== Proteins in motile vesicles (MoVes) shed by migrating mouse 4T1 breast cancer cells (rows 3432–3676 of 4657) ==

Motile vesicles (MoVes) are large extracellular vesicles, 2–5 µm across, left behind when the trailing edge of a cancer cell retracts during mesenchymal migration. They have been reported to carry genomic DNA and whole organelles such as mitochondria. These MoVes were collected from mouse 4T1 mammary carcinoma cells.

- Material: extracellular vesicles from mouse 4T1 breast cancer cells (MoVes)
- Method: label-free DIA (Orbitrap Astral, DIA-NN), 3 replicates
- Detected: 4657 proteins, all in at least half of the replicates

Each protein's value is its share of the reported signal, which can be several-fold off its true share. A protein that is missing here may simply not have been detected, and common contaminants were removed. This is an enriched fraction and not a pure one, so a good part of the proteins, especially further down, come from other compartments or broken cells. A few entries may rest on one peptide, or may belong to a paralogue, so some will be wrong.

Dipk2a (Divergent protein kinase domain 2A): 9 ppm; Ap1s1 (AP-1 complex subunit sigma-1A): 9 ppm; Ugdh (UDP-glucose 6-dehydrogenase): 8.9 ppm; Ufsp2 (Ufm1-specific protease 2): 8.9 ppm; Lipt1 (Lipoyl amidotransferase LIPT1, mitochondrial): 8.9 ppm; Tbl2 (Transducin beta-like protein 2): 8.9 ppm, detected in 2 of 3; Mat2b (Methionine adenosyltransferase 2 subunit beta): 8.9 ppm; Nbr1 (Next to BRCA1 gene 1 protein): 8.9 ppm; Ap3d1 (AP-3 complex subunit delta-1): 8.9 ppm; Lsm2 (U6 snRNA-associated Sm-like protein LSm2): 8.9 ppm; Slc25a37 (Mitoferrin-1): 8.9 ppm; Mfn1 (Mitofusin-1): 8.9 ppm; Fam171a2 (Protein FAM171A2): 8.9 ppm; Unc45a (Protein unc-45 homolog A): 8.9 ppm, detected in 2 of 3; Nsun4 (5-cytosine rRNA methyltransferase NSUN4): 8.9 ppm; Tnip1 (TNFAIP3-interacting protein 1): 8.9 ppm; Tial1 (Nucleolysin TIAR): 8.9 ppm; Acap2 (Arf-GAP with coiled-coil, ANK repeat and PH domain-containing protein 2): 8.8 ppm; Rdh14 (Retinol dehydrogenase 14): 8.8 ppm.
Dvl1 (Segment polarity protein dishevelled homolog DVL-1): 8.8 ppm, detected in 2 of 3; Eif3i (Eukaryotic translation initiation factor 3 subunit I): 8.8 ppm; Ints1 (Integrator complex subunit 1): 8.8 ppm, detected in 2 of 3; Git1 (ARF GTPase-activating protein GIT1): 8.8 ppm; Ddr1 (Epithelial discoidin domain-containing receptor 1): 8.8 ppm; Pcolce2 (Procollagen C-endopeptidase enhancer 2): 8.8 ppm; Rtcb (RNA-splicing ligase RtcB homolog): 8.8 ppm; Nmi (N-myc-interactor): 8.8 ppm; Ccdc22 (Coiled-coil domain-containing protein 22): 8.8 ppm, detected in 2 of 3; Tubgcp2 (Gamma-tubulin complex component 2): 8.8 ppm; Celf1 (CUGBP Elav-like family member 1): 8.7 ppm; Ttyh2 (Protein tweety homolog 2): 8.7 ppm; Rmc1 (Regulator of MON1-CCZ1 complex): 8.7 ppm; Lmbrd2 (G-protein coupled receptor-associated protein LMBRD2): 8.7 ppm; Adh7 (All-trans-retinol dehydrogenase [NAD(+)] ADH7): 8.7 ppm; Frs2 (Fibroblast growth factor receptor substrate 2): 8.7 ppm; Plaur (Urokinase plasminogen activator surface receptor): 8.7 ppm; Capn7 (Calpain-7): 8.6 ppm; Ctps1 (CTP synthase 1): 8.6 ppm.
Parp4 (Protein mono-ADP-ribosyltransferase PARP4): 8.6 ppm, detected in 2 of 3; Rhou (Rho-related GTP-binding protein RhoU): 8.6 ppm; Pwp1 (Periodic tryptophan protein 1 homolog): 8.6 ppm; Cbr1 (Carbonyl reductase [NADPH] 1): 8.6 ppm; Fhl3 (Four and a half LIM domains protein 3): 8.6 ppm; Rap1gds1 (Rap1 GTPase-GDP dissociation stimulator 1): 8.6 ppm; Gsk3b (Glycogen synthase kinase-3 beta): 8.6 ppm; Kpna6 (Importin subunit alpha-7): 8.6 ppm; Itsn1 (Intersectin-1): 8.6 ppm; Depdc7 (DEP domain-containing protein 7): 8.6 ppm; Gramd4 (GRAM domain-containing protein 4): 8.6 ppm; Xpo7 (Exportin-7): 8.6 ppm; Trappc6b (Trafficking protein particle complex subunit 6B): 8.6 ppm; Q0VG49 (Uncharacterized protein C15orf61 homolog): 8.6 ppm; Pdpk1 (3-phosphoinositide-dependent protein kinase 1): 8.6 ppm, detected in 2 of 3; Mab21l4 (Protein mab-21-like 4): 8.6 ppm; Eif4a3 (Eukaryotic initiation factor 4A-III): 8.6 ppm; Klhdc4 (Kelch domain-containing protein 4): 8.6 ppm; Pdzd11 (PDZ domain-containing protein 11): 8.6 ppm.
Osbpl9 (Oxysterol-binding protein-related protein 9): 8.6 ppm; Tgfb3 (Transforming growth factor beta-3 proprotein): 8.6 ppm; Ptpn9 (Tyrosine-protein phosphatase non-receptor type 9): 8.5 ppm; Slc41a1 (Solute carrier family 41 member 1): 8.5 ppm; Rps6ka1 (Ribosomal protein S6 kinase alpha-1): 8.5 ppm; Hsd17b7 (3-keto-steroid reductase/17-beta-hydroxysteroid dehydrogenase 7): 8.5 ppm; Stx6 (Syntaxin-6): 8.5 ppm; Mcl1 (Induced myeloid leukemia cell differentiation protein Mcl-1 homolog): 8.5 ppm; F10 (Coagulation factor X): 8.5 ppm; Atp5f1e (ATP synthase F(1) complex subunit epsilon, mitochondrial): 8.5 ppm; Ddx5 (Probable ATP-dependent RNA helicase DDX5): 8.5 ppm; Coro7 (Coronin-7): 8.5 ppm; Eprs1 (Bifunctional glutamate/proline--tRNA ligase): 8.4 ppm; Itpa (Inosine triphosphate pyrophosphatase): 8.4 ppm; Slc25a28 (Mitoferrin-2): 8.4 ppm; Rptor (Regulatory-associated protein of mTOR): 8.4 ppm, detected in 2 of 3; Psmg3 (Proteasome assembly chaperone 3): 8.4 ppm; Dlg5 (Disks large homolog 5): 8.4 ppm, detected in 2 of 3; Dmac2 (Distal membrane-arm assembly complex protein 2): 8.4 ppm.
Slc30a4 (Probable proton-coupled zinc antiporter SLC30A4): 8.4 ppm; Eif3h (Eukaryotic translation initiation factor 3 subunit H): 8.4 ppm; Ptgr1 (Prostaglandin reductase 1): 8.4 ppm; Arhgap17 (Rho GTPase-activating protein 17): 8.4 ppm; Sephs1 (Selenide, water dikinase 1): 8.4 ppm, detected in 2 of 3; Snrnp200 (U5 small nuclear ribonucleoprotein 200 kDa helicase): 8.4 ppm; Tmem126b (Complex I assembly factor TMEM126B, mitochondrial): 8.4 ppm; Tmem94 (Transmembrane protein 94): 8.4 ppm; Tubb1 (Tubulin beta-1 chain): 8.3 ppm; Ube2e3 (Ubiquitin-conjugating enzyme E2 E3): 8.3 ppm; Ilk (Scaffold protein ILK): 8.3 ppm; Mapk12 (Mitogen-activated protein kinase 12): 8.3 ppm; Herc4 (Probable E3 ubiquitin-protein ligase HERC4): 8.3 ppm; Ptgr2 (Prostaglandin reductase 2): 8.3 ppm, detected in 2 of 3; Tmem106c (Transmembrane protein 106C): 8.3 ppm; Exoc3 (Exocyst complex component 3): 8.3 ppm; Chchd3 (MICOS complex subunit Mic19): 8.3 ppm; Pex16 (Peroxisomal membrane protein PEX16): 8.3 ppm; Gpt2 (Alanine aminotransferase 2): 8.3 ppm.
Clec2d (C-type lectin domain family 2 member D): 8.3 ppm; Dis3l2 (DIS3-like exonuclease 2): 8.2 ppm; Huwe1 (E3 ubiquitin-protein ligase HUWE1): 8.2 ppm; Prmt6 (Protein arginine N-methyltransferase 6): 8.2 ppm; Dhrs13 (Dehydrogenase/reductase SDR family member 13): 8.2 ppm; Mrpl30 (Large ribosomal subunit protein uL30m): 8.2 ppm; Tagln (Transgelin): 8.2 ppm, detected in 2 of 3; Fyco1 (FYVE and coiled-coil domain-containing protein 1): 8.2 ppm; Rigi (Antiviral innate immune response receptor RIG-I): 8.2 ppm; Lrrc58 (Leucine-rich repeat-containing protein 58): 8.2 ppm, detected in 2 of 3; Usp15 (Ubiquitin carboxyl-terminal hydrolase 15): 8.2 ppm; Dcakd (Dephospho-CoA kinase domain-containing protein): 8.2 ppm; Exoc4 (Exocyst complex component 4): 8.2 ppm; Mcm3 (DNA replication licensing factor MCM3): 8.2 ppm; Mtmr12 (Myotubularin-related protein 12): 8.2 ppm; Ank3 (Ankyrin-3): 8.2 ppm; Ncapd2 (Condensin complex subunit 1): 8.2 ppm; Ccdc43 (Coiled-coil domain-containing protein 43): 8.2 ppm; Aldh6a1 (Methylmalonate-semialdehyde/malonate-semialdehyde dehydrogenase [acylating], mitochondrial): 8.2 ppm.
Pgghg (Protein-glucosylgalactosylhydroxylysine glucosidase): 8.2 ppm; Mark3 (MAP/microtubule affinity-regulating kinase 3): 8.2 ppm; Wdr75 (WD repeat-containing protein 75): 8.1 ppm, detected in 2 of 3; Kif15 (Kinesin-like protein KIF15): 8.1 ppm; Ddhd2 (Triacylglycerol hydrolase DDHD2): 8.1 ppm; Asap1 (Arf-GAP with SH3 domain, ANK repeat and PH domain-containing protein 1): 8.1 ppm; Nptx1 (Neuronal pentraxin-1): 8.1 ppm; Tpr (Nucleoprotein TPR): 8.1 ppm; Dmd (Dystrophin): 8.1 ppm; Synj2 (Synaptojanin-2): 8.1 ppm, detected in 2 of 3; Calcoco1 (Calcium-binding and coiled-coil domain-containing protein 1): 8.1 ppm; Fhod1 (FH1/FH2 domain-containing protein 1): 8.1 ppm; Dhps (Deoxyhypusine synthase): 8.1 ppm; Pof1b (Protein POF1B): 8.1 ppm, detected in 2 of 3; Fnbp1 (Formin-binding protein 1): 8.1 ppm; Stat1 (Signal transducer and activator of transcription 1): 8.1 ppm; Kifbp (KIF-binding protein): 8.1 ppm; Rgs12 (Regulator of G-protein signaling 12): 8.1 ppm; Ppp3r1 (Calcineurin subunit B type 1): 8.1 ppm.
Umps (Uridine 5'-monophosphate synthase): 8.1 ppm; Lancl1 (Glutathione S-transferase LANCL1): 8 ppm; Them6 (Protein THEM6): 8 ppm; Hs6st1 (Heparan-sulfate 6-O-sulfotransferase 1): 8 ppm; Uchl5 (Ubiquitin carboxyl-terminal hydrolase isozyme L5): 8 ppm; Rbm4 (RNA-binding protein 4): 8 ppm, detected in 2 of 3; Sestd1 (SEC14 domain and spectrin repeat-containing protein 1): 8 ppm; Dnajb9 (DnaJ homolog subfamily B member 9): 8 ppm; Ifi204 (Interferon-activable protein 204): 8 ppm; Noct (Nocturnin): 8 ppm; Cdc34 (Ubiquitin-conjugating enzyme E2 R1): 8 ppm; Phlda2 (Pleckstrin homology-like domain family A member 2): 8 ppm; Slc66a3 (Solute carrier family 66 member 3): 8 ppm; Tnpo2 (Transportin-2): 8 ppm; Mras (Ras-related protein M-Ras): 8 ppm; Sec14l2 (SEC14-like protein 2): 7.9 ppm; Abcc5 (ATP-binding cassette sub-family C member 5): 7.9 ppm; Kif11 (Kinesin-like protein KIF11): 7.9 ppm; Erc1 (ELKS/Rab6-interacting/CAST family member 1): 7.9 ppm.
Cul4b (Cullin-4B): 7.9 ppm; Mrps18c (Small ribosomal subunit protein bS18m): 7.9 ppm; Psmb10 (Proteasome subunit beta type-10): 7.9 ppm; Rnf157 (E3 ubiquitin ligase Rnf157): 7.9 ppm, detected in 2 of 3; Smc4 (Structural maintenance of chromosomes protein 4): 7.9 ppm; Cyria (CYFIP-related Rac1 interactor A): 7.9 ppm, detected in 2 of 3; Iars1 (Isoleucine--tRNA ligase, cytoplasmic): 7.9 ppm; Ddx42 (ATP-dependent RNA helicase DDX42): 7.9 ppm; Tmem69 (Transmembrane protein 69): 7.9 ppm; Copb1 (Coatomer subunit beta): 7.8 ppm; Cyb561a3 (Lysosomal membrane ascorbate-dependent ferrireductase CYB561A3): 7.8 ppm; H2ax (Histone H2AX): 7.8 ppm; Tbc1d10b (TBC1 domain family member 10B): 7.8 ppm; Dock8 (Dedicator of cytokinesis protein 8): 7.8 ppm; Dync1li1 (Cytoplasmic dynein 1 light intermediate chain 1): 7.8 ppm; Serpine2 (Glia-derived nexin): 7.8 ppm; Snx18 (Sorting nexin-18): 7.8 ppm; Shroom2 (Protein Shroom2): 7.8 ppm; Hdlbp (Vigilin): 7.8 ppm.
Cers2 (Ceramide synthase 2): 7.8 ppm; Gnpda2 (Glucosamine-6-phosphate deaminase 2): 7.8 ppm; Pak1ip1 (p21-activated protein kinase-interacting protein 1): 7.7 ppm; Svil (Supervillin): 7.7 ppm; Bnip3 (BCL2/adenovirus E1B 19 kDa protein-interacting protein 3): 7.7 ppm; Mkrn1 (E3 ubiquitin-protein ligase makorin-1): 7.7 ppm, detected in 2 of 3; Snrpe (Small nuclear ribonucleoprotein E): 7.7 ppm; Ube2r2 (Ubiquitin-conjugating enzyme E2 R2): 7.7 ppm; Vps13a (Intermembrane lipid transfer protein VPS13A): 7.7 ppm; Akap7 (A-kinase anchor protein 7 isoform gamma): 7.7 ppm; Exosc7 (Exosome complex exonuclease RRP42): 7.7 ppm, detected in 2 of 3; Masp1 (Mannan-binding lectin serine protease 1): 7.7 ppm; Tnik (Traf2 and NCK-interacting protein kinase): 7.7 ppm, detected in 2 of 3; Abcb4 (Phosphatidylcholine translocator ABCB4): 7.7 ppm; Fhl2 (Four and a half LIM domains protein 2): 7.7 ppm; Hdac1 (Histone deacetylase 1): 7.7 ppm; Tmtc4 (Protein O-mannosyl-transferase TMTC4): 7.7 ppm; Mpv17 (Mitochondrial inner membrane protein Mpv17): 7.7 ppm; Mtfmt (Methionyl-tRNA formyltransferase, mitochondrial): 7.6 ppm.
Raet1c (Retinoic acid early-inducible protein 1-gamma): 7.6 ppm, detected in 2 of 3; Anp32a (Acidic leucine-rich nuclear phosphoprotein 32 family member A): 7.6 ppm; Mix23 (Protein MIX23): 7.6 ppm; Psmd1 (26S proteasome non-ATPase regulatory subunit 1): 7.6 ppm; Dctn3 (Dynactin subunit 3): 7.6 ppm; Pomk (Protein O-mannose kinase): 7.6 ppm; Lactb (Serine beta-lactamase-like protein LACTB, mitochondrial): 7.6 ppm; Phldb1 (Pleckstrin homology-like domain family B member 1): 7.6 ppm; Elp1 (Elongator complex protein 1): 7.6 ppm; Mettl17 (Ribosome assembly protein METTL17, mitochondrial): 7.6 ppm; Rpap3 (RNA polymerase II-associated protein 3): 7.6 ppm; Fbxo4 (F-box only protein 4): 7.6 ppm; Rela (Transcription factor p65): 7.6 ppm; Prss23 (Serine protease 23): 7.5 ppm; Tns2 (Tensin-2): 7.5 ppm; Inava (Innate immunity activator protein): 7.5 ppm; Cebpzos (Protein CEBPZOS): 7.5 ppm; Gsta1 (Glutathione S-transferase A1): 7.5 ppm; Il10rb (Interleukin-10 receptor subunit beta): 7.5 ppm.
Rnf213 (E3 ubiquitin-protein ligase RNF213): 7.5 ppm; Arl6 (ADP-ribosylation factor-like protein 6): 7.5 ppm; Dnmbp (Dynamin-binding protein): 7.5 ppm; G3bp1 (Ras GTPase-activating protein-binding protein 1): 7.5 ppm; Prkab1 (5'-AMP-activated protein kinase subunit beta-1): 7.5 ppm; Cnbp (CCHC-type zinc finger nucleic acid binding protein): 7.5 ppm; Atl3 (Atlastin-3): 7.5 ppm; Ublcp1 (Ubiquitin-like domain-containing CTD phosphatase 1): 7.5 ppm; Vps26b (Vacuolar protein sorting-associated protein 26B): 7.5 ppm; Cul5 (Cullin-5): 7.5 ppm; Kcnab2 (Voltage-gated potassium channel subunit beta-2): 7.5 ppm; Pfdn5 (Prefoldin subunit 5): 7.5 ppm; Mrpl33 (Large ribosomal subunit protein bL33m): 7.5 ppm; Alg11 (GDP-Man:Man(3)GlcNAc(2)-PP-Dol alpha-1,2-mannosyltransferase): 7.5 ppm; Lamtor3 (Ragulator complex protein LAMTOR3): 7.4 ppm; Ttc19 (Tetratricopeptide repeat protein 19, mitochondrial): 7.4 ppm; Tbc1d10a (TBC1 domain family member 10A): 7.4 ppm; Fus (RNA-binding protein FUS): 7.4 ppm; Lsm12 (Protein LSM12): 7.4 ppm.
Ube3a (Ubiquitin-protein ligase E3A): 7.4 ppm; Srp68 (Signal recognition particle subunit SRP68): 7.4 ppm; Phlda1 (Pleckstrin homology-like domain family A member 1): 7.4 ppm; Gclm (Glutamate--cysteine ligase regulatory subunit): 7.4 ppm; Kctd5 (BTB/POZ domain-containing protein KCTD5): 7.4 ppm; Spg21 (Maspardin): 7.4 ppm; Dcaf8 (DDB1- and CUL4-associated factor 8): 7.4 ppm; Aldh4a1 (Delta-1-pyrroline-5-carboxylate dehydrogenase, mitochondrial): 7.4 ppm; Cpsf1 (Cleavage and polyadenylation specificity factor subunit 1): 7.4 ppm; Anapc2 (Anaphase-promoting complex subunit 2): 7.4 ppm; Rictor (Rapamycin-insensitive companion of mTOR): 7.3 ppm; Lrrfip1 (Leucine-rich repeat flightless-interacting protein 1): 7.3 ppm; Arhgap12 (Rho GTPase-activating protein 12): 7.3 ppm; Trmt11 (tRNA (guanine(10)-N(2))-methyltransferase TRMT11): 7.3 ppm; Cobll1 (Cordon-bleu protein-like 1): 7.3 ppm; Kank2 (KN motif and ankyrin repeat domain-containing protein 2): 7.3 ppm; Vps39 (Vam6/Vps39-like protein): 7.3 ppm, detected in 2 of 3.